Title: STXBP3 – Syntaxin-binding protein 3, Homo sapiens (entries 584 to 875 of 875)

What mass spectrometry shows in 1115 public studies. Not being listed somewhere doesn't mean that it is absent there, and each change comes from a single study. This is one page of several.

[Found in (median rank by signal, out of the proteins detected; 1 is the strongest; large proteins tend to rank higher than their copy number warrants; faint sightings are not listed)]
  colon goblet cells | #3200 of 6800 (1 study)
  MM.1S cells | #3000 of 5900 (7 studies, 1900 to 4300)
  H4 cells | #2800 of 5100 (1 study)
  HAP1 cells | #3200 of 7100 (11 studies, middle half 3000 to 3700)
  limbal epithelial stem cells | #2500 of 4100 (1 study)
  N/TERT keratinocytes | #2600 of 4700 (1 study)
  vertebra | #2900 of 5700 (1 study)
  EGI-1 cells | #2900 of 5800 (1 study)
  bone marrow mesenchymal progenitor cells | #2300 of 3500 (1 study)
  NIH:OVCAR-3 cells | #2700 of 4900 (1 study)
  DKFZ-BT40 cells | #2900 of 5600 (1 study)
  NCI-H929 cells | #3600 of 8500 (1 study)
  COR-L24 cells | #3600 of 8500 (1 study)
  bronchial epithelial cells | #2700 of 4600 (2 studies, 2000 to 3300)
  imBMEP-A cells | #2300 of 3500 (1 study)
  OE33 cells | #2600 of 4600 (2 studies, 2200 to 3100)
  A549 cells (Homo sapiens with Influenza B virus) | #2900 of 5300 (1 study)
  SK-N-SH cells | #2300 of 3300 (1 study)
  A673 cells | #3000 of 5900 (2 studies, 2600 to 3500)
  2102Ep cells | #2200 of 3200 (1 study)
  QBI-293 cells | #3300 of 7000 (1 study)
  stem cell-derived cerebral organoids | #2900 of 5600 (1 study)
  JeKo-1 cells | #3000 of 5500 (1 study)
  medulloblastoma | #3500 of 7700 (2 studies, 3400 to 3600)
  cardiac organoids | #2900 of 5100 (2 studies, 2300 to 3400)
  ERα-CALUX cells | #2700 of 4700 (1 study)
  endometrium | #2500 of 4000 (1 study)
  QH cells | #2400 of 3500 (1 study)
  DU145 cells | #3200 of 6200 (2 studies, 3000 to 3400)
  honeycomb cyst airway | #2400 of 3500 (1 study)
  iPSC-derived midbrain dopaminergic neurons | #3300 of 6800 (2 studies, 2900 to 3800)
  intermediate monocytes | #2600 of 4100 (1 study)
  SK-MEL-147 cells | #3600 of 8000 (1 study)
  AMO-1 cells | #2600 of 3900 (2 studies, 1800 to 3400)
  K029A cells | #3300 of 6600 (1 study)
  iPSC-derived cardiomyocyte differentiation culture | #2700 of 4400 (1 study)
  RCC4 cells | #3300 of 6300 (1 study)
  tumor | #3300 of 6200 (1 study)
  Burkitt lymphoma tumor | #2900 of 4900 (1 study)
  jejunal enteroids | #3400 of 6700 (1 study)
  iPSC-derived midbrain progenitor cells | #3500 of 6700 (1 study)
  patient-derived glioblastoma cells | #2700 of 4100 (1 study)
  LPS141 cells | #3500 of 6600 (1 study)
  HCT116 cells | #3500 of 6700 (18 studies, middle half 3100 to 4100)
  transplanted colon organoids | #2900 of 4700 (1 study)
  HEK293A cells | #2900 of 4400 (1 study)
  pancreatic neuroendocrine neoplasm | #3600 of 7000 (1 study)
  MKL-1 cells (Homo sapiens with Merkel cell polyomavirus) | #2700 of 3900 (1 study)
  vertebra bone marrow | #3200 of 5400 (1 study)
  Mast97 cells | #4100 of 8700 (1 study)
  pelvis | #3300 of 5400 (1 study)
  WaGa cells (Homo sapiens with Merkel cell polyomavirus) | #2900 of 4200 (1 study)
  brain organoids (Homo sapiens with Oropouche virus) | #3200 of 5200 (1 study)
  induced neurons | #3900 of 7600 (3 studies, 1500 to 4400)
  SK-N-BE(2) cells | #3700 of 6800 (2 studies, 3600 to 3700)
  SCaBER cells | #3300 of 5400 (1 study)
  iPSC-derived neurons | #3900 of 7500 (4 studies, 2400 to 4100)
  aortic smooth muscle cells | #3300 of 5300 (1 study)
  Huh7 xenograft tumor (Homo sapiens with Mus musculus) | #3000 of 4400 (1 study)
  bronchial epithelial cells (Homo sapiens with Severe acute respiratory syndrome-related coronavirus) | #3400 of 5400 (1 study)
  skull | #3300 of 5100 (1 study)
  pelvis bone marrow | #3500 of 5500 (1 study)
  MAST109 cells | #4500 of 8700 (1 study)
  colon cancer cells | #3800 of 6100 (1 study)
  KCNR cells | #4500 of 8700 (1 study)
  pluripotent stem cells | #3700 of 5600 (1 study)
  head and neck squamous cell carcinoma tumor | #4800 of 9200 (1 study)
  double-positive cells | #3900 of 5800 (1 study)
  EBC-1 cells | #4500 of 7100 (1 study)
  BE(2)-C cells | #5100 of 7400 (1 study)

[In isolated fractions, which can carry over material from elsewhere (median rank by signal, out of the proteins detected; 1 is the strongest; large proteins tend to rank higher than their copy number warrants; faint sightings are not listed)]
  U-87 MG cells, extracellular vesicles | #45 of 210 (1 study)
  HIPEC cells, extracellular vesicles | #170 of 2200 (1 study)
  Ewing sarcoma xenograft tumors, plasma membrane (Homo sapiens with Mus musculus) | #160 of 1800 (1 study)
  HIPEC cells, extracellular vesicles (Homo sapiens with Human betaherpesvirus 5) | #170 of 2300 (1 study)
  MOLM-14 cells, extracellular vesicles | #230 of 2800 (1 study)
  iPSC-derived astrocytes, extracellular vesicles | #270 of 3600 (1 study)
  ARPE-19 cells, early endosomes | #250 of 2600 (1 study)
  HEK293T cells, extracellular vesicles | #250 of 2300 (4 studies, 87 to 300)
  PC-3 cells, extracellular vesicles | #170 of 1000 (1 study)
  PANC-1 cells, extracellular vesicles | #280 of 2500 (1 study)
  cardiac progenitor cells, extracellular vesicles | #210 of 1300 (1 study)
  spinal cord, synaptoneurosomes | #460 of 5500 (1 study)
  glioma cells, extracellular vesicles | #200 of 980 (1 study)
  iPSC-derived astrocytes, extracellular vesicles (Homo sapiens with JC polyomavirus) | #400 of 3600 (1 study)
  trophectoderm stem cells, extracellular vesicles | #320 of 2300 (1 study)
  SK-N-AS cells, plasma membrane | #450 of 4400 (1 study)
  LAPC-4 cells, extracellular vesicles | #520 of 5600 (1 study)
  HFFF-TERT fibroblasts, cell surface | #310 of 1900 (2 studies, 290 to 320)
  Expi293F cells, extracellular vesicles | #390 of 2900 (1 study)
  regulatory T cells, extracellular vesicles | #220 of 840 (1 study)
  SW480 cells, extracellular vesicles | #310 of 1600 (2 studies, 260 to 370)
  P493-6 cells, membranes | #410 of 2700 (1 study)
  fibroblasts, organelles (Homo sapiens with Murine respirovirus) | #660 of 6700 (1 study)
  Jurkat cells, extracellular vesicles | #520 of 4100 (2 studies, 460 to 580)
  A549 cells, early endosomes (Homo sapiens with Influenza A virus) | #700 of 7400 (1 study)
  red blood cells, membranes | #280 of 1100 (1 study)
  MCF7 cells, extracellular vesicles | #290 of 1200 (2 studies, 79 to 500)
  fibroblasts, organelles | #690 of 6700 (1 study)
  ARPE-19 cells, extracellular vesicles | #350 of 1700 (1 study)
  aortic valve, extracellular vesicles | #260 of 900 (1 study)
  K562 cells, lysosomes | #540 of 3700 (1 study)
  C91/PL cells, virions (Homo sapiens with Human T-lymphotropic virus 1) | #400 of 2100 (1 study)
  NLF cells, plasma membrane | #590 of 4300 (1 study)
  OVCAR-8 cells, cell surface | #330 of 1300 (1 study)
  HEK293 cells, nucleoplasm | #540 of 3400 (1 study)
  A549 cells, late endosomes (Homo sapiens with Influenza A virus) | #790 of 7200 (1 study)
  glioblastoma cells, mitochondria-associated membranes | #800 of 7500 (1 study)
  plasma cells, cell surface | #560 of 3500 (1 study)
  ARPE-19 cells, late endosomes | #480 of 2400 (1 study)
  angular gyrus, sarkosyl-insoluble fraction | #870 of 7500 (1 study)
  metastatic melanoma tissue, extracellular vesicles | #780 of 6000 (1 study)
  PLB-985 cells, extracellular vesicles (Homo sapiens with Aspergillus fumigatus) | #390 of 1500 (1 study)
  K562 cells, lysosomal insoluble fraction | #600 of 3600 (1 study)
  MCF7 cells, membrane and organelle fraction | #440 of 1800 (1 study)
  PLB-985 cells, extracellular vesicles | #410 of 1500 (1 study)
  MDA-MB-231 cells, extracellular vesicles | #480 of 1900 (2 studies, 450 to 500)
  primary NK cells, extracellular vesicles | #450 of 1700 (1 study)
  HEK293T cells, SEC61b-positive ER membrane vesicles | #450 of 1700 (1 study)
  MCF10A cells, extracellular vesicles | #500 of 2100 (1 study)
  brain white matter, myelin | #750 of 4600 (1 study)
  appendix, lysosome-enriched fraction | #520 of 2100 (1 study)
  RPE1 cells, chromatin | #760 of 4600 (1 study)
  HEK293T cells, REEP5-positive ER membrane vesicles | #680 of 3700 (1 study)
  NB-EBC1 cells, plasma membrane | #800 of 5000 (1 study)
  virions (Human betaherpesvirus 5 with Homo sapiens) | #600 of 2800 (1 study)
  ascites, extracellular vesicles | #630 of 2900 (1 study)
  retinal pigment epithelium, mitochondria-enriched fraction | #750 of 4100 (1 study)
  SH-SY5Y cells, plasma membrane | #810 of 4600 (1 study)
  NBL-S cells, plasma membrane | #850 of 4800 (1 study)
  K562 cells, mitochondria insoluble fraction | #640 of 2700 (1 study)
  engineered vascular tissue, ECM-enriched extract (guanidine) | #1100 of 7800 (1 study)
  blood plasma, extracellular vesicles | #610 of 2300 (2 studies, 430 to 790)
  fibroblasts, nucleus | #1100 of 6600 (1 study)
  fibroblasts, nucleus (Homo sapiens with Murine respirovirus) | #1100 of 6600 (1 study)
  U2OS cells, mitochondrial membranes | #860 of 3600 (1 study)
  engineered vascular tissue, soluble extract | #1300 of 8100 (1 study)
  HEK293 cells, mitochondria | #820 of 3100 (6 studies, 420 to 1100)
  IMR-90 cells, insoluble fraction | #1200 of 7300 (1 study)
  cerebral cortex, synaptoneurosomes | #1100 of 5400 (1 study)
  neuroblastoma xenograft, plasma membrane | #980 of 4300 (1 study)
  HEK293T cells, microsomes | #1200 of 6400 (1 study)
  HEK293T cells, lysosomes | #800 of 2700 (1 study)
  PC-3 cells, membranes | #1000 of 4600 (1 study)
  vascular smooth muscle cells, extracellular vesicles | #1100 of 3900 (1 study)
  cerebral cortex, microvessels | #1400 of 6100 (1 study)
  HCT116 cells, membranes | #1100 of 3800 (1 study)
  IMR-5 cells, plasma membrane | #1200 of 4500 (1 study)
  iPSC-derived cardiac fibroblast matrix, decellularized extracellular matrix | #1400 of 5700 (1 study)
  K562 cells, NP-40-soluble fraction | #1500 of 5400 (1 study)

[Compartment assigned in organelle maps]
  plasma membrane | U2OS cells, Flp-In 293 cells, MRC-5 cells, fibroblasts, HFFF2 cells, HCC827 cells, U251 cells, liver, HEK293 cells, SGBS adipocytes, SGBS preadipocytes, iNeurons, CFBE41o- cells, A549 cells

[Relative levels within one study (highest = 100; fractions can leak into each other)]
  thyroid cancer cells 100, ovary cancer cell lines 83, biliary tract cancer cell lines 80, central nervous system cancer cell lines 78, down to haematopoietic and lymphoid cancer cell lines 40
  hCMEC/D3 cells plasma membrane 100, HBMEC/ciB cells plasma membrane 92, hCMEC/D3 cells crude membranes 56, HBMEC/ciB cells crude membranes 37
  SUP-B15 cells cell surface 100, RS4;11 cells cell surface 51, TOM-1 cells cell surface 38, BEL-1 cells cell surface 38, down to EBV B lymphoblastoid cells cell surface 13
  UT-7 cells 100, MOLM-13 cells 91, ME-1 cells 90, HL-60 cells 89, down to Kasumi-1 cells 42
  RPMI-7951 cells 100, A375 cells 70, SK-MEL-3 cells 65, G-361 cells 59, down to SK-MEL-1 cells 38
  TALL-104 cells 100, Kasumi-10 cells 71, COG-LL-355h cells 68, MN-60 cells 66, down to 697 cells 33
  MCF7 cells extracellular vesicles 100, MDA-MB-453 cells extracellular vesicles 71, ZR-75 cells extracellular vesicles 24, MDA-MB-231 cells extracellular vesicles 21
  KYSE-270 cells 100, SU.86.86 cells 74, TT cells 34, COR-L24 cells 29
  fractions of trophectoderm stem cells: extracellular vesicles 100, whole 3
  HEK293T cells 100, RPE1 cells 80, U2OS cells 80, HCT116 cells 45
  SNU-387 cells 100, SNU-182 cells 72, PLC/PRF/5 cells 66, HLE cells 55, down to Hep3B cells 29
  A431 cells 100, SK-MEL-2 cells 82, MCF7 cells 80, K562 cells 72, down to SK-MEL-147 cells 35
  MIA PaCa-2 cells 100, Panc 10.05 cells 96, AsPC-1 cells 84, HPAC cells 67, down to SW1990 cells 41
  GIN31 cells 100, GIN28 cells 60, GIN8 cells 56, astrocytes 46
  CaOV3 cells 100, JHOC-5 cells 64, SK-OV-3 cells 63, OVSAHO cells 49, down to NIH:OVCAR-3 cells 26
  MOLM-16 cells 100, NOMO-1 cells 71, K562 cells 42
  fractions of HEK293T cells: REEP5-positive ER membrane vesicles 100, microsomes 62, whole 41
  fractions of HEK293T cells: SEC61b-positive ER membrane vesicles 100, microsomes 72, whole 47
  fractions of MDA-MB-231 cells: small extracellular vesicles 100, motile vesicles 52, large extracellular vesicles 50, blebbisomes 39

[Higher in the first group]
  6 Gy irradiation (48 h) vs untreated, in PBRM1 knockout cells [human 1BR3-hTERT immortalized fibroblasts]: 1.5× (n=2)
  60 days of differentiation vs undifferentiated stem cells [human neocortex-derived neuroepithelial stem cell cultures]: 1.6× (n=3)
  90 days of differentiation vs undifferentiated stem cells [human neocortex-derived neuroepithelial stem cell cultures]: 2.5× (n=3)
  120 days of differentiation vs undifferentiated stem cells [human neocortex-derived neuroepithelial stem cell cultures]: 2× (n=2)
  MG132 vs DMSO in complete medium [human HEK293T cells]: 1.6× (n=4)
  MLN4924 vs DMSO in complete medium [human HEK293T cells]: 2.1× (n=4)
  MG132 vs DMSO in cysteine-free medium [human HEK293T cells]: 2.2× (n=4)
  MLN4924 vs DMSO in cysteine-free medium [human HEK293T cells]: 1.8× (n=4)
  LYSET knockout vs wild type [lysosomes purified from human HEK293T cells]: 1.9× (n=3)
  PHD2 and GSTP1 double knockout vs control [human HT29 colorectal cancer cells]: 1.5× (n=3)
  50 µM mitragynine (24 h) vs DMSO vehicle [human HT-29 colorectal adenocarcinoma cells]: 1.6× (n=5)
  day 7 vs day 0 of differentiation [human imBMEP-A immortalized bone marrow erythroid progenitor cells]: 2.3× (n=8)
  Inflachromene (5 days) vs untreated [proliferative early-passage human IMR90 lung fibroblasts]: 1.5× (n=3)
  day 7 of differentiation vs day 0 iPSCs [human Ff-I01 iPSCs differentiated into hepatocyte-like cells in 2D culture]: 1.5× (n=3)
  day 9 of differentiation vs day 0 iPSCs [human Ff-I01 iPSCs differentiated into hepatocyte-like cells in 2D culture]: 1.4× (n=3)
  day 13 of differentiation vs day 0 iPSCs [human Ff-I01 iPSCs differentiated into hepatocyte-like cells in 2D culture]: 1.6× (n=3)
  day 17 of differentiation vs day 0 iPSCs [human Ff-I01 iPSCs differentiated into hepatocyte-like cells in 2D culture]: 2.3× (n=2)
  day 21 of differentiation vs day 0 iPSCs [human Ff-I01 iPSCs differentiated into hepatocyte-like cells in 2D culture]: 1.8× (n=3)
  chronic BRAF-inhibitor resistant vs parental, both DMSO-treated [human K029A melanoma cells]: 1.6× (n=3)
  palbociclib (7 days) vs DMSO, in serum-containing medium [human MDA-MB-231 breast cancer cells]: 1.4× (n=2)
  PRLX-93936 (500 nM, 10 h) vs DMSO [human PANC-1 pancreatic cancer cells]: 1.5× (n=3)
  day 59 duct-like organoids vs day 13 pancreatic progenitors [pancreatic cells differentiated in vitro from human embryonic stem cell line HUES8]: 1.7× (n=3)
  500 nM brequinar (7 days) vs DMSO [human PaTu-8902 pancreatic cancer cells]: 1.6× (n=3)
  5 uM brequinar (7 days) vs DMSO [human PaTu-8902 pancreatic cancer cells]: 1.8× (n=3)
  blood frozen at -80 °C for 21 days vs fresh, extruded vesicles [erythrocyte membrane vesicles extruded from ghosts of human donor erythrocytes]: 3.2× (n=3)
  blood frozen at -80 °C for 21 days vs fresh, ultracentrifuged vesicles [erythrocyte membrane vesicles from human donor erythrocytes, purified by ultracentrifugation on a citrate cushion]: quantified only in purified EMVs, frozen (n=3)
  day 3 vs day 0 of neuronal induction, 2D culture [human ReNcell neural stem cells differentiated into neurons]: 1.5× (n=2)
  day 8 vs day 0 of neuronal induction, 2D culture [human ReNcell neural stem cells differentiated into neurons]: 1.8× (n=2)
  day 18 vs day 0 of neuronal induction, 2D culture [human ReNcell neural stem cells differentiated into neurons]: 1.7× (n=2)
  day 8 vs day 0 of neuronal induction, 3D culture [human ReNcell neural stem cells differentiated into neurons]: 1.7× (n=2)
  day 18 vs day 0 of neuronal induction, 3D culture [human ReNcell neural stem cells differentiated into neurons]: 1.8× (n=2)
  heterozygous USP7 knockout vs wild type, undifferentiated [human SH-SY5Y neuroblastoma cells]: 1.5× (n=3)
  retinoic acid in 10% FBS for 6 days vs undifferentiated [human SH-SY5Y neuroblastoma cells]: 2.3× (n=3)
  retinoic acid then retinoic acid plus TPA in 10% FBS for 6 days vs undifferentiated [human SH-SY5Y neuroblastoma cells]: 1.9× (n=3)
  retinoic acid in 3% FBS for 6 days vs undifferentiated [human SH-SY5Y neuroblastoma cells]: 1.8× (n=3)
  retinoic acid then retinoic acid plus TPA in 3% FBS for 6 days vs undifferentiated [human SH-SY5Y neuroblastoma cells]: 1.5× (n=3)
  PMA-differentiated M0 macrophages vs undifferentiated THP-1 monocytes [PMA-differentiated human THP-1 macrophages vs human THP-1 cells]: 1.7× (n=3)
  U266 EVs vs MM.1s EVs [extracellular vesicles from human U266 multiple myeloma cells vs extracellular vesicles from human MM.1s multiple myeloma cells]: 8.3× (n=3)

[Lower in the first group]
  EBV infection (2 days) vs uninfected [primary B cells isolated from human peripheral blood and cultured]: 1.3× (n=3)
  EBV infection (4 days) vs uninfected [primary B cells isolated from human peripheral blood and cultured]: 1.6× (n=3)
  EBV infection (7 days) vs uninfected [primary B cells isolated from human peripheral blood and cultured]: 1.7× (n=3)
  EBV infection (14 days) vs uninfected [primary B cells isolated from human peripheral blood and cultured]: 1.7× (n=3)
  EBV infection (28 days) vs uninfected [primary B cells isolated from human peripheral blood and cultured]: 1.7× (n=3)
  SARS-CoV-2 infection vs mock, both vehicle-treated [primary normal human bronchial epithelial cells (NHBE) grown in culture]: 1.7× (n=6)
  development group (neonates and infants) vs children and adults [brain microvessels isolated from post-mortem human cortex]: 2.5× (n=10)
  colon tumour vs non-tumour mucosa [extracellular vesicles isolated from the interstitium of human colon tissue]: 1.7× (n=10)
  cortical organoids (IDMA medium) vs undifferentiated iPSCs [10-week cortical organoids differentiated from human induced pluripotent stem cells vs human induced pluripotent stem cells (UCLiOO017-A-1 line)]: 2.1× (n=3)
  cortical organoids (BrainPhys medium) vs undifferentiated iPSCs [10-week cortical organoids differentiated from human induced pluripotent stem cells vs human induced pluripotent stem cells (UCLiOO017-A-1 line)]: 1.9× (n=3)
  conversion into adipocyte-like cells vs non-converted fibroblasts [normal human dermal fibroblasts cultured in vitro]: 1.8× (n=6)
  cerebral amyloid angiopathy vs non-demented controls (Braak 0-3) [frontal cortex tissue homogenates from human donors]: 1.7× (n=5)
  5 µM FRB56 vs untreated [patient-derived GNS166 glioma stem cells cultured as adherent neural stem cell cultures]: 1.5× (n=4)
  indisulam (24 h) vs DMSO [human HCT116 cells]: 1.6× (n=6)
  vaccinia virus infection (18 h) vs mock [human HFFF-TERT fibroblasts, cell-surface glycoprotein enrichment]: 1.7× (n=2)
  Ngn2-induced neurons (18 days) vs hiPSCs [human hiPSC-derived Ngn2-induced neurons vs human hiPSCs]: 1.9× (n=2)
  day 1 vs day 0 of neuronal differentiation [H9 human embryonic stem cells differentiating into induced neurons by NGN2 induction]: 1.4× (n=2)
  day 2 vs day 0 of neuronal differentiation [H9 human embryonic stem cells differentiating into induced neurons by NGN2 induction]: 1.6× (n=2)
  day 4 vs day 0 of neuronal differentiation [H9 human embryonic stem cells differentiating into induced neurons by NGN2 induction]: 1.6× (n=2)
  day 6 vs day 0 of neuronal differentiation [H9 human embryonic stem cells differentiating into induced neurons by NGN2 induction]: 1.8× (n=2); this study has 3 more such comparisons
  day 7 of neuronal induction vs undifferentiated iPSCs [human iPSC-derived cells carrying doxycycline-inducible NGN2, cultured feeder-free]: 1.8× (n=3)
  day 14 of neuronal induction vs undifferentiated iPSCs [human iPSC-derived cells carrying doxycycline-inducible NGN2, cultured feeder-free]: 1.5× (n=3)
  iPSC 201B7 vs parental dermal fibroblasts [human induced pluripotent stem cells 201B7 vs human dermal fibroblasts HDF1388 in culture]: 3.3× (n=3)
  JC polyomavirus infection (day 28) vs mock infection [small extracellular vesicles from the supernatant of human iPSC-derived astrocytes]: 1.7× (n=4)
  day 3 of neuronal differentiation vs undifferentiated iPSCs [human KOLF2.1J iPSCs differentiated into neurons in culture]: 1.8× (n=5)
  day 7 of neuronal differentiation vs undifferentiated iPSCs [human KOLF2.1J iPSCs differentiated into neurons in culture]: 1.8× (n=5)
  day 10 of neuronal differentiation vs undifferentiated iPSCs [human KOLF2.1J iPSCs differentiated into neurons in culture]: 2.9× (n=5)
  day 14 of neuronal differentiation vs undifferentiated iPSCs [human KOLF2.1J iPSCs differentiated into neurons in culture]: 2.6× (n=5); this study has 2 more such comparisons
  day 3 vs day 0 of doxycycline-induced NGN3 differentiation [human NGN3-inducible iPSC-derived neurons (NGN3m line) differentiated in culture]: 1.5× (n=3)
  day 34 vs day 22 of differentiation [kidney organoids differentiated from human induced pluripotent stem cells]: 1.5× (n=3)
  CL1-5 cell line vs CL1-0 cell line [membrane proteins from human lung adenocarcinoma cell lines]: 1.8× (n=3)
  MDA-MB-231 triple-negative breast cancer cells vs non-tumorigenic MCF-10A cells [human MDA-MB-231 breast cancer cells vs human MCF-10A breast epithelial cells]: 1.7× (n=9)
  formalin-fixed paraffin-embedded vs fresh frozen preservation [WHO grade I meningioma tumour tissue from patients]: 2.1× (n=8)
  acinar cell carcinoma vs normal [formalin-fixed paraffin-embedded pancreas tissue from people]: 1.7× (n=9)

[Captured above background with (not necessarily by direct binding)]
  CAR-BirA BioID vs control construct [streptavidin pull-downs from human 16HBE bronchial epithelial cells]: quantified only in CAR-BirA (n=4)
  HA-SARS-CoV-2 ORF3 pull-down vs control pull-down [anti-HA pull-downs from human A549 cells expressing HA-tagged viral proteins]: 5.2× (n=4)
  CD9-TurboID vs cytosolic TurboID, 240 min biotin [streptavidin pull-downs of biotinylated proteins from CD9-knockout human A549 lung epithelial cells]: quantified only in CD9 uninfected 240 min (n=3)
  FLAG-ACAD11 pull-down vs empty vector control pull-down [anti-FLAG pull-downs from human HEK293 cells]: 2.1× (n=5)
  Kir2.1 wild-type BioID vs transmembrane control BioID [BirA*-FLAG bait BioID streptavidin pull-downs from human Flp-In T-REx 293 cells]: 3.3× (n=3)
  EPHB6-BirA*-FLAG pull-down vs YFP-BirA*-FLAG control [streptavidin pull-downs from human Flp-In T-REx HEK293 cells expressing BirA* fusion proteins, treated with tetracycline and biotin]: 11× (n=3)
  LYN-miniTurbo pull-down vs GFP-miniTurbo, both DMSO [streptavidin pull-downs of miniTurbo proximity labelling in human Flp-In T-REx 293 cells]: 5.9× (n=3)
  Af1521 beads vs empty beads, with macrodomain 1 mutant PARP14 expressed [Af1521 macrodomain pull-downs from human HEK293T cells expressing YFP-PARP14 vs empty control-bead pull-downs from human HEK293T cells expressing YFP-PARP14]: 2.1× (n=5, technical repeats)
  EPHA2-BirA*-FLAG BioID vs YFP-BirA*-FLAG control [streptavidin pull-downs from human HEK293 T-REx cells expressing BirA*-FLAG fusions, induced with tetracycline and treated with biotin]: 6.7× (n=3)
  GFP-TSPN6 pull-down vs GFP alone [anti-GFP pull-downs from human MCF-7 cells overexpressing GFP-tagged proteins vs anti-GFP pull-downs from human MCF-7 cells overexpressing GFP]: 680× (n=4)
  Flag-UBL3 pull-down vs Flag-UBL3 C113/114A mutant pull-down [anti-FLAG pull-downs from human MDA-MB-231 cells]: 5.2× (n=3)

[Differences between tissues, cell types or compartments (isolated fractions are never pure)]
  density fraction 4 (endo-lysosomal-enriched EVs) vs fraction 1 (plasma membrane-enriched EVs) [extracellular vesicles isolated by density gradient from postmortem brain tissue of individuals with Alzheimer's disease]: 1.8× higher (n=8)
  P1 subpopulation vs unfractionated bulk sEVs [Homo sapiens cardiac progenitor cells extracellular vesicles]: 3.3× higher (n=4)
  P1 vs P2 subpopulation [small extracellular vesicles from human cardiac progenitor cell cultures, SEC-separated]: 4.1× higher (n=4)
  membrane/organelle fraction vs cytosol, resting cells [Homo sapiens CD4+ T cells]: 2.7× higher (n=3)
  supermeres vs extracellular vesicle pellet, 2D culture [conditioned medium of human DiFi colorectal cancer cells]: quantified only in EV pellet 2D (n=3)
  heavy EVs vs small EVs [conditioned medium of human DiFi colorectal cancer cells grown in a 3D hollow-fiber bioreactor]: 10× lower (n=4)
  non-vesicular fraction vs small EVs [conditioned medium of human DiFi colorectal cancer cells grown in a 3D hollow-fiber bioreactor]: quantified only in Small EVs (n=4)
  epithelium overlying fibroblastic foci vs IPF alveoli [laser-capture microdissected formalin-fixed lung tissue from humans]: 3× lower (n=11)
  fibroblastic foci vs IPF alveoli [laser-capture microdissected formalin-fixed lung tissue from humans]: 4× lower (n=12)
  fibroblasts vs iPSCs [Homo sapiens]: 1.4× higher (n=3)
  foreskin fibroblasts vs HS980 embryonic stem cells [Homo sapiens]: 1.3× higher (n=3)
  nuclear vs cytoplasmic fraction, mock-infected [Homo sapiens foreskin fibroblasts]: 1.8× lower (n=3)
  plasma membrane vs crude membrane in HBMEC/ciB cells [Homo sapiens HBMEC/ciB cells]: 2× higher (n=3)
  plasma membrane vs crude membrane in hCMEC/D3 cells [Homo sapiens hCMEC/D3 cells]: 1.7× higher (n=3)
  HCT116 vs HCT15 cells, both with BSA vehicle [Homo sapiens]: 2.4× lower (n=6)
  microsomes vs cell lysate [human HEK293T cells expressing cleavable epitope-tagged REEP5]: 1.4× higher (n=3)
  microsomes vs cell lysate [human HEK293T cells expressing cleavable epitope-tagged SEC61b]: 1.4× higher (n=3)
  HLE cells vs PH5CH hepatocytes [Homo sapiens]: 1.6× higher (n=3)
  30,000 g pellet vs 10,000 g pellet [extracellular vesicles from conditioned medium of human Jurkat cells]: 1.8× higher (n=3)
  100,000 g pellet vs 10,000 g pellet [extracellular vesicles from conditioned medium of human Jurkat cells]: 2.8× higher (n=3)
  KURAMOCHI vs NIHOVCAR3 cells [Homo sapiens]: 1.8× higher (n=6)
  KURAMOCHI vs CAOV3 cells [Homo sapiens]: 2.1× lower (n=6)
  MCF-7 vs HEK293 cells [Homo sapiens]: 2.8× higher (n=3)
  MDA-MB-231 exosomes vs MCF7 exosomes [Homo sapiens extracellular vesicles]: 4.1× lower (n=4)
  MoVes vs small EVs [extracellular vesicles from human MDA-MB-231 breast cancer cells]: 1.8× lower (n=3)
  hSYN1::dTomato+ neurons vs SOX2::EGFP+ progenitors at day 40 [Homo sapiens]: 1.8× lower (n=3)
  islets vs exocrine tissue, non-pregnant [Homo sapiens]: 1.5× lower (n=6)
  RS4;11 B-ALL cells vs EBV B lymphoblastoid cells [Homo sapiens cell surface]: 3.9× higher (n=3)
  SCC-25 cells vs HSC-6 cells [Homo sapiens]: 3.2× higher (n=3)
  extracellular vesicles vs whole cell lysate [Homo sapiens trophectoderm stem cells]: 36× higher (n=6)
  purified myelin vs white matter homogenate [Homo sapiens white matter]: 2.1× higher (n=2)
  white matter vs cortex in control brain [laser-microdissected formalin-fixed post-mortem human brain tissue]: 3.8× higher (n=3)
  ZR-75 exosomes vs MCF7 exosomes [Homo sapiens extracellular vesicles]: 3.3× lower (n=4)

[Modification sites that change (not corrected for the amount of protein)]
  K76 acetylation (O00186): MS-275 (3 µM, 24 h) vs untreated [human HAP1 cells]: 1.5× higher (n=3)
  S323 phosphorylation (O00186): 30 min anti-IgM stimulation vs unstimulated, both with DMSO solvent [human BL-2 Burkitt lymphoma cells]: 2× higher (n=2)
  S323 phosphorylation (O00186): 10% serum (10 min) vs untreated [human DLD-1 cells]: 2.7× higher (n=4)
  S323 phosphorylation (O00186): 10% serum (10 min) vs untreated [human MIA PaCa-2 cells]: 2.3× higher (n=4)
  S323 phosphorylation (O00186): 10% serum (10 min) vs untreated [human ML-1 cells]: 4.8× higher (n=4)
  S323 phosphorylation (O00186): vvDD-IL2 vaccinia virus infection vs mock [human PANC-1 pancreatic carcinoma cells]: 1.9× higher (n=4)
  T322 phosphorylation (O00186): 30 min anti-IgM stimulation vs unstimulated, both with DMSO solvent [human BL-2 Burkitt lymphoma cells]: 2× higher (n=2)